# Zymomonas mobilis ZMO1568 TonB-dependent receptor

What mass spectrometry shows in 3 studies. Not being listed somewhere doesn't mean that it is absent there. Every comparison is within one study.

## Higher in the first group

• anaerobic minimal-medium cultures of Zymomonas mobilis ZM4 grown on glucose | 6 h vs first sample during ammonium-limited shift to N2 fixation | 1.8x (n=3)
• Zymomonas mobilis ZM4 cultures grown anaerobically | 0.3 M ethanol vs untreated minimal medium | 1.6x (n=3)
• Zymomonas mobilis ZM4 cultures grown anaerobically | 0.6 M ethanol vs untreated minimal medium | 1.5x (n=3)

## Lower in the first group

• extracellular fraction (culture supernatant) of Zymomonas mobilis ZM4 expressing Caulobacter crescentus glycosyl hydrolase GH3 | cellobiose-adapted growth vs glucose growth | 3.4x (n=3)
• extracellular fraction (culture supernatant) of Zymomonas mobilis ZM4 expressing Caulobacter crescentus glycosyl hydrolase GH3 | sucrose-adapted growth vs glucose growth | 2.5x (n=3)
• Zymomonas mobilis ZM4 cultures grown anaerobically | 100% hydrolysate vs minimal medium | 2.1x (n=3)
• Zymomonas mobilis ZM4 cultures grown anaerobically | 0.15 M isobutanol vs untreated minimal medium | 4.3x (n=4)